Toxoplasma gondii TGGT1_205220 (putative U5 snRNP-associated subunit)

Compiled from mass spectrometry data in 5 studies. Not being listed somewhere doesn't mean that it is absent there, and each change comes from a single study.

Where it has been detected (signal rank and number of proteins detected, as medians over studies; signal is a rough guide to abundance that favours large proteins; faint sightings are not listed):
- tachyzoites	rank 950 of 4400 (3 studies, 610 to 1000)
- cultured cells	rank 930 of 2600 (1 study)

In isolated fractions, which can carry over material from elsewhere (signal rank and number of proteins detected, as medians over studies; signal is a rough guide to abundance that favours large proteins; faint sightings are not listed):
- tachyzoites, cytoskeleton	rank 260 of 980 (1 study)